Title: IFT140 R871C versus wild-type IFT140 interactors in human HEK293 cells

IFT140 is part of intraflagellar transport complex A, which returns cargo from the ciliary tip and is required for ciliary membrane protein trafficking. HEK293 cells stably expressing tagged IFT140 with the R871C missense variant were compared with cells expressing tagged wild-type IFT140, using Strep-Tactin affinity purification followed by mass spectrometry.

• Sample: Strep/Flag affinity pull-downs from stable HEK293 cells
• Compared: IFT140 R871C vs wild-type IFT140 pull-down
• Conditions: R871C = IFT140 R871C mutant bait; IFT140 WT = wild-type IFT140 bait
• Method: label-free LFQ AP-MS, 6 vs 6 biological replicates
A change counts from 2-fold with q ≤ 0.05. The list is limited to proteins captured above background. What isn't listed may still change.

Of 2560 proteins compared, none was higher and 2 lower in “R871C” than in “IFT140 WT”.

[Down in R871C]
• WDR35 (WD repeat-containing protein 35) [Q9P2L0] | 16x, 5/5 agree
• IFT122 (Intraflagellar transport protein 122 homolog) [Q9HBG6] | 5.8x, 6/6 agree

Two IFT-A subunits fall: WDR35 is strongly reduced and IFT122 less so.